# HK1 (Uncharacterized protein) in Cavia porcellus

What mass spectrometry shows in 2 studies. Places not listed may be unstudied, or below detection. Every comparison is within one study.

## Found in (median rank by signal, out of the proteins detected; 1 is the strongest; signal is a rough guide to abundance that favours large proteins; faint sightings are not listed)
• retina [rank 23 of 6600 (1 study)]
• choroid [rank 82 of 6700 (1 study)]
• sclera [rank 110 of 6100 (1 study)]
• cochlea [rank 130 of 1300 (1 study)]